Collagen alpha-1(XXIV) chain (Col24a1), Mus musculus

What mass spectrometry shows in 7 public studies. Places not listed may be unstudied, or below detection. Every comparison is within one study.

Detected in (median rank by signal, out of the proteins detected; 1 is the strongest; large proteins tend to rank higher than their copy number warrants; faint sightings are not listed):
  nucleus pulposus  #1400 of 4300 (1 study)
  skin fibroblasts  #1700 of 5400 (1 study)
  liver  #3800 of 7300 (2 studies, 2300 to 5300)
  muscle stem cells  #4300 of 6900 (1 study)

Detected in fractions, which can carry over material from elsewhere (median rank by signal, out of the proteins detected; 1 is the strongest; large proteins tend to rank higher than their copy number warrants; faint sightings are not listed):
  heart, decellularized extracellular matrix  #730 of 2600 (1 study)

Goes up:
  cardiomyocyte Rhot1/2 knockout vs control, at 4 weeks of age, in left ventricular heart tissue of mice with cardiomyocyte-selective Rhot1/2 deletion or controls: 1.3× (n=6)

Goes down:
  4 weeks vs 1 week of age, in spleen of C57BL/6J mice: 1.9× (n=10)